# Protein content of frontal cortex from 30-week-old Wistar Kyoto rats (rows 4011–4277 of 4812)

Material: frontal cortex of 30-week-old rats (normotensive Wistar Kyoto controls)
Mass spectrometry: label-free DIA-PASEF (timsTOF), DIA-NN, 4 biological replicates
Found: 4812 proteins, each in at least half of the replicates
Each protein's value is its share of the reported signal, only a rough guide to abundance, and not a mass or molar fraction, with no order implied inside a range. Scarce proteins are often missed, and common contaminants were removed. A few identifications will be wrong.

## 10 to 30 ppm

| Gene | Protein |
| --- | --- |
| Abca8a | ATP-binding cassette, subfamily A (ABC1), member 8a |
| Acbd5 | Acyl-CoA-binding domain-containing protein 5 |
| Adgrb3 | Adhesion G protein-coupled receptor B3 |
| Adgrl2 | Adhesion G protein-coupled receptor L2 |
| Adrm1 | Proteasomal ubiquitin receptor ADRM1 |
| Aftph | Isoform of D3ZQQ1, Aftiphilin |
| Agps | Alkyldihydroxyacetonephosphate synthase, peroxisomal |
| Akap9 | A-kinase anchoring protein 9 |
| Aldh16a1 | Aldehyde dehydrogenase family 16 member A1 |
| Als2 | Alsin |
| Amacr | Alpha-methylacyl-CoA racemase |
| Amfr | Autocrine motility factor receptor |
| Ankrd13a | Ankyrin repeat domain 13a |
| Ankrd40 | Ankyrin repeat domain 40 |
| Apbb1 | Amyloid beta precursor protein binding family B member 1 |
| Arhgap39 | Isoform of P18890, Rho GTPase activating protein 39 |
| Arid1a | AT-rich interaction domain 1A |
| Asb6 | Ankyrin repeat and SOCS box-containing 6 |
| Ascc1 | Isoform of G3V619, Activating signal cointegrator 1 complex subunit 1 |
| Atg12 | Ubiquitin-like protein ATG12 |
| Atg16l1 | Isoform of D3ZFK6, Autophagy related 16-like 1 |
| Atg4b | Cysteine protease ATG4B |
| Atg9a | Autophagy-related protein 9A |
| Atl3 | Atlastin-3 |
| B3glct | Beta 3-glucosyltransferase |
| Bace1 | Beta-secretase 1 |
| Becn1 | Beclin-1 |
| Bpnt2 | Golgi-resident adenosine 3',5'-bisphosphate 3'-phosphatase |
| Brd2 | Bromodomain-containing protein 2 |
| Ca8 | Carbonic anhydrase-related protein |
| Cacnb1 | Voltage-dependent L-type calcium channel subunit beta-1 |
| Camlg | Guided entry of tail-anchored proteins factor CAMLG |
| Cc2d1b | Coiled-coil and C2 domain-containing protein 1B |
| Ccdc43 | Coiled-coil domain-containing protein 43 |
| Ccdc91 | Coiled-coil domain-containing protein 91 |
| Cd163 | CD163 molecule |
| Cdh11 | Cadherin 11 |
| Cdkn2c | Cyclin-dependent kinase inhibitor 2C |
| Cfh | Complement factor H |
| Clybl | Citramalyl-CoA lyase, mitochondrial |
| Cnnm1 | Metal transporter |
| Cntnap5c | Contactin-associated protein like 5-3 |
| Commd4 | COMM domain containing 4 |
| Commd5 | COMM domain-containing protein 5 |
| Coro6 | Coronin-6 |
| Cp | Ceruloplasmin |
| Cpd | Carboxypeptidase D |
| Crbn | Protein cereblon |
| Crp | C-reactive protein |
| Cstf2 | Isoform of A0A8J8XR33, Cleavage stimulation factor, 3' pre-RNA subunit 2 |
| Ctdp1 | protein-serine/threonine phosphatase |
| Cwf19l1 | CWF19 like cell cycle control factor 1 |
| Cyb5r2 | NADH-cytochrome b5 reductase 2 |
| Cyp2d4 | Cytochrome P450 2D4 |
| Cyth3 | Cytohesin-3 |
| Dcp1a | Isoform of D4AE80, 5'-(N(7)-methylguanosine 5'-triphospho)-[mRNA] hydrolase |
| Dennd11 | DENN domain-containing protein 11 |
| Dennd1a | DENN domain containing 1A |
| Dennd4b | Isoform of F1LTT7, DENN domain containing 4B |
| Dennd5a | DENN domain-containing protein 5A |
| Dennd5b | DENN domain containing 5B |
| Dgke | Diacylglycerol kinase |
| Dhcr7 | 7-dehydrocholesterol reductase |
| Dhrsx | Dehydrogenase/reductase X-linked |
| Diaph2 | Isoform of A0A8I5ZLR9, Diaphanous-related formin 2 |
| Dnajb14 | DnaJ heat shock protein family (Hsp40) member B14 |
| Dock7 | Dedicator of cytokinesis 7 |
| Dus3l | tRNA-dihydrouridine(47) synthase [NAD(P)(+)]-like |
| Ears2 | Probable glutamate--tRNA ligase, mitochondrial |
| Efnb2 | Ephrin B2 |
| Eif2a | Isoform of D3ZUV3, Eukaryotic translation initiation factor 2A |
| Eif2ak2 | Interferon-induced, double-stranded RNA-activated protein kinase |
| Eif4ebp2 | Eukaryotic translation initiation factor 4E binding protein 2 |
| Elavl3 | Isoform of A0A8I6ATM0, ELAV-like protein |
| Elmo1 | Engulfment and cell motility 1 |
| ENSRNOG00000068353 | Transcription elongation factor SPT4 |
| Epb41 | Isoform of A0A8I5Y1T6, Protein 4.1 |
| Eps8 | Epidermal growth factor receptor kinase substrate 8 |
| Fads2 | Acyl-CoA 6-desaturase |
| Faf1 | FAS-associated factor 1 |
| FAM120C | Family with sequence similarity 120C |
| Fam151b | Isoform of A6I4R1, Family with sequence similarity 151, member B |
| Fam177a1 | Family with sequence similarity 177, member A1 |
| Fbxo42 | F-box protein 42 |
| Fgg | Fibrinogen gamma chain |
| Fkbpl | FK506-binding protein-like |
| Fntb | Protein farnesyltransferase subunit beta |
| Fxn | Frataxin, mitochondrial |
| Gab2 | GRB2-associated-binding protein 2 |
| Gabra3 | Gamma-aminobutyric acid receptor subunit alpha-3 |
| Gabra4 | Gamma-aminobutyric acid receptor subunit alpha-4 |
| Garem1 | GRB2 associated regulator of MAPK1 subtype 1 |
| Glyr1 | Cytokine-like nuclear factor N-PAC |
| Gm2a | GM2 ganglioside activator |
| Gna12 | Guanine nucleotide-binding protein subunit alpha-12 |
| Gnpda1 | Glucosamine-6-phosphate isomerase |
| Gnpda2 | Glucosamine-6-phosphate isomerase |
| Golga2 | Golgin subfamily A member 2 |
| Golm2 | Isoform of D3ZW58, Golgi membrane protein 2 |
| Golph3 | Golgi phosphoprotein 3 |
| Gpt2 | Isoform of A0A8I6ARL0, alanine transaminase |
| Grin1 | Glutamate receptor ionotropic, NMDA 1 |
| Grk5 | G protein-coupled receptor kinase 5 |
| Gsg1l | Germ cell-specific gene 1-like protein |
| Gtpbp3 | 5-taurinomethyluridine-[tRNA] synthase subunit GTPB3, mitochondrial |
| Hbs1l | HBS1-like protein |
| Hrg | Histidine-rich glycoprotein |
| Hypk | Huntingtin interacting protein K |
| Idi1 | Isopentenyl-diphosphate Delta-isomerase 1 |
| Ik | Protein Red |
| Ildr2 | Isoform of D3ZGJ1, Immunoglobulin-like domain containing receptor 2 |
| Iqgap1 | Isoform of G3V7Q7, IQ motif containing GTPase activating protein 1 |
| Isca1 | Iron-sulfur cluster assembly 1 homolog, mitochondrial |
| Itfg1 | T-cell immunomodulatory protein |
| Jakmip2 | Janus kinase and microtubule interacting protein 2 |
| Kcnc3 | Voltage-gated potassium channel KCNC3 |
| Kdm1a | Lysine-specific histone demethylase |
| Klc4 | Kinesin light chain 4 |
| Lactb | Lactamase, beta |
| Limk1 | LIM domain kinase 1 |
| Lman2l | Isoform of A0A8I6G604, Lectin, mannose-binding 2-like |
| Lmbrd2 | LMBR1 domain containing 2 |
| Lmod1 | Leiomodin-1 |
| LOC100360601 | Isoform of P47727, Carbonyl reductase (NADPH) |
| Lrba | Isoform of A0A0G2JYR4, LPS responsive beige-like anchor protein |
| Lrfn2 | Leucine-rich repeat and fibronectin type-III domain-containing protein 2 |
| Lrfn4 | Leucine-rich repeat and fibronectin type-III domain-containing protein 4 |
| Lrrtm1 | Leucine-rich repeat transmembrane neuronal protein 1 |
| Lrrtm3 | Leucine-rich repeat transmembrane neuronal protein 3 |
| Lyst | Isoform of A0A8I6B436, Lysosomal trafficking regulator |
| Maged2 | MAGE family member D2 |
| Magi3 | Membrane-associated guanylate kinase, WW and PDZ domain-containing protein 3 |
| Map3k10 | Mitogen-activated protein kinase kinase kinase 10 |
| Map3k5 | Isoform of A0A8I6AEL0, mitogen-activated protein kinase kinase kinase |
| Map4k5 | Isoform of D3ZHL6, Mitogen-activated protein kinase kinase kinase kinase 5 |
| Mark3 | MAP/microtubule affinity-regulating kinase 3 |
| Mcam | Cell surface glycoprotein MUC18 |
| Mcf2l | Guanine nucleotide exchange factor DBS |
| Mgrn1 | E3 ubiquitin-protein ligase MGRN1 |
| Mib1 | RING-type E3 ubiquitin transferase |
| Mob1a | MOB kinase activator 1A |
| Mob2 | Isoform of D3ZLX3, MOB kinase activator 2 |
| Mrpl1 | Isoform of A0A0G2JUV4, Large ribosomal subunit protein uL1m |
| Mrpl10 | Large ribosomal subunit protein uL10m |
| Mrpl13 | Mitochondrial ribosomal protein L13 |
| Mrpl19 | Large ribosomal subunit protein bL19m |
| Mrpl38 | Large ribosomal subunit protein mL38 |
| Mrps21 | Mitochondrial ribosomal protein S21 |
| Mrps26 | Small ribosomal subunit protein mS26 |
| Mtcl1 | Microtubule crosslinking factor 1 |
| Mybbp1a | Myb-binding protein 1A |
| Mycbp | Myc binding protein |
| Mycbp2 | Isoform of A0A8I6A4L1, RCR-type E3 ubiquitin transferase |
| Myorg | Myogenesis regulating glycosidase |
| Naa25 | N-alpha-acetyltransferase 25, NatB auxiliary subunit |
| Nacad | NAC alpha domain containing |
| Nbas | NBAS subunit of NRZ tethering complex |
| Nectin3 | Nectin cell adhesion molecule 3 |
| Nrip3 | Nuclear receptor interacting protein 3 |
| Ns5atp4 | Isoform of Q5XII8, LOC361985 protein |
| Nsmf | NMDA receptor synaptonuclear signaling and neuronal migration factor |
| Nsun2 | Isoform of D4A3S8, tRNA (cytosine(34)-C(5))-methyltransferase |
| Nt5e | 5'-nucleotidase |
| Nxn | Nucleoredoxin |
| Ogn | Isoform of D3ZVB7, Osteoglycin |
| P33monox | Putative monooxygenase p33MONOX |
| Pak5 | Serine/threonine-protein kinase PAK 5 |
| Pars2 | Probable proline--tRNA ligase, mitochondrial |
| Pcp4l1 | Purkinje cell protein 4-like 1 |
| Pcyt1b | Choline-phosphate cytidylyltransferase B |
| Pde12 | 2',5'-phosphodiesterase 12 |
| Peak1 | Isoform of D4A563, Pseudopodium-enriched atypical kinase 1 |
| Phkg2 | Phosphorylase b kinase gamma catalytic chain, liver/testis isoform |
| Phlpp1 | PH domain leucine-rich repeat protein phosphatase 1 |
| Phlpp2 | PH domain and leucine rich repeat protein phosphatase 2 |
| Pik3cb | Phosphatidylinositol 4,5-bisphosphate 3-kinase catalytic subunit beta isoform |
| Pla2g15 | Lysosomal phospholipase A and acyltransferase |
| Plcb4 | 1-phosphatidylinositol 4,5-bisphosphate phosphodiesterase beta-4 |
| Plcd3 | Isoform of D4A978, Phosphoinositide phospholipase C |
| Plekhd1 | Pleckstrin homology domain-containing family D member 1 |
| Pnck | Calcium/calmodulin-dependent protein kinase type 1B |
| Pou3f1 | POU domain, class 3, transcription factor 1 |
| Ppp1r8 | Protein phosphatase 1, regulatory (Inhibitor) subunit 8 |
| Prkn | E3 ubiquitin-protein ligase parkin |
| Psd2 | Pleckstrin and Sec7 domain containing 2 |
| Ptar1 | Protein prenyltransferase alpha subunit repeat containing 1 |
| Ptdss1 | Phosphatidylserine synthase 1 |
| Ptp4a2 | Protein tyrosine phosphatase type IVA 2 |
| Ptprf | Receptor-type tyrosine-protein phosphatase F |
| Ptprg | Isoform of F1LP13, protein-tyrosine-phosphatase |
| Ptprk | Receptor-type tyrosine-protein phosphatase kappa |
| Pum2 | Pumilio RNA-binding family member 2 |
| Pwp1 | PWP1 homolog, endonuclein |
| Rab13 | Ras-related protein Rab-13 |
| Rab8a | Ras-related protein Rab-8A |
| Rab9a | Ras-related protein Rab-9A |
| Rapgef4 | Isoform of Q9Z1C7, Rap guanine nucleotide exchange factor 4 |
| Rb1cc1 | RB1-inducible coiled-coil 1 |
| Rbm25 | RNA binding motif protein 25-like 1 |
| Rnf123 | E3 ubiquitin-protein ligase RNF123 |
| Rpa1 | Isoform of Q7TP21, Replication protein A subunit |
| Rps6ka5 | Ribosomal protein S6 kinase |
| Rps6kc1 | non-specific serine/threonine protein kinase |
| Rufy1 | RUN and FYVE domain containing 1 |
| Samhd1 | Isoform of D3Z898, Deoxynucleoside triphosphate triphosphohydrolase SAMHD1 |
| Sart1 | U4/U6.U5 tri-snRNP-associated protein 1 |
| Sbds | Ribosome maturation protein SBDS |
| Scly | Selenocysteine lyase |
| Scn3b | Sodium channel regulatory subunit beta-3 |
| Sdf4 | 45 kDa calcium-binding protein |
| Sec63 | SEC63 homolog, protein translocation regulator |
| Sephs1 | selenide, water dikinase |
| Sephs2 | selenide, water dikinase |
| Serpinc1 | Isoform of Q5M7T5, Antithrombin-III |
| Sf3a3 | Splicing factor 3a, subunit 3 |
| Sf3b3 | Splicing factor 3b, subunit 3 |
| Sgsm3 | Small G protein signaling modulator 3 |
| Sh3rf1 | E3 ubiquitin-protein ligase SH3RF1 |
| Sidt1 | SID1 transmembrane family member 1 |
| Sipa1l1 | Signal-induced proliferation-associated 1-like protein 1 |
| Slc12a6 | Isoform of G3V6N7, Solute carrier family 12, member 6 |
| Slc25a42 | Mitochondrial coenzyme A transporter SLC25A42 |
| Slc7a11 | Solute carrier family 7 member 11 |
| Slc7a5 | Large neutral amino acids transporter small subunit 1 |
| Slitrk1 | SLIT and NTRK-like family, member 1 |
| Smad1/Smad5 | Mothers against decapentaplegic homolog 1 |
| Smarcb1 | Isoform of A0A8J8YH81, SWI/SNF-related matrix-associated actin-dependent regulator of chromatin subfamily B member 1 |
| Snx10 | Isoform of F7FI04, Sorting nexin 10 |
| Snx17 | Sorting nexin-17 |
| Snx9 | Isoform of A0A8I6GJY7, Sorting nexin |
| Spcs1 | Signal peptidase complex subunit 1 |
| Sqstm1 | Sequestosome-1 |
| Srpk1 | Isoform of Q4KLN3, SRSF protein kinase 1 |
| Srpra | SRP receptor subunit alpha |
| Srsf4 | Serine and arginine rich splicing factor 4 |
| Stambpl1 | Isoform of M0RA63, STAM binding protein-like 1 |
| Stat5b | Signal transducer and activator of transcription 5B |
| Sun2 | Isoform of A0A8I6AC00, Sad1 and UNC84 domain containing 2 |
| Tbl2 | Transducin (beta)-like 2 |
| Tenm1 | Teneurin transmembrane protein 1 |
| Tenm2 | Teneurin-2 |
| Tes | Testin |
| Tfrc | Transferrin receptor protein 1 |
| Tkfc | Triokinase/FMN cyclase |
| Tmem106b | Transmembrane protein 106B |
| Tmem121b | Transmembrane protein 121B |
| Tmem135 | Transmembrane protein 135 |
| Tmem178b | Transmembrane protein 178B |
| Tmem94 | Isoform of F1LUG5, Transmembrane protein 94 |
| Tmsb10 | Thymosin beta-10 |
| Tra2a | Isoform of A0A8J8Y9E0, Transformer 2 alpha homolog |
| Ttc19 | Tetratricopeptide repeat protein 19, mitochondrial |
| Ttc3 | E3 ubiquitin-protein ligase TTC3 |
| Ttgn1 | Trans-Golgi network integral membrane protein TGN38 |
| Urgcp | Isoform of A0A096MJ37, Upregulator of cell proliferation |
| Usp25 | Isoform of A0A8I5ZPF8, ubiquitinyl hydrolase 1 |
| Usp31 | ubiquitinyl hydrolase 1 |
| Vkorc1l1 | Vitamin K epoxide reductase complex subunit 1-like protein 1 |
| Vps37a | Isoform of A6JPV3, VPS37A subunit of ESCRT-I |
| Vwa5a | von Willebrand factor A domain-containing protein 5A |
| Wdr11 | WD repeat domain 11 |
| Wdr18 | WD repeat-containing protein 18 |
| Xpnpep3 | Xaa-Pro aminopeptidase 3 |
| Xrcc4 | X-ray repair cross complementing 4 |
| Zfpl1 | Zinc finger protein-like 1 |
| Zfyve9 | Isoform of D3ZDC7, Zinc finger FYVE domain-containing protein |
| Znrf2 | Zinc and ring finger 2 |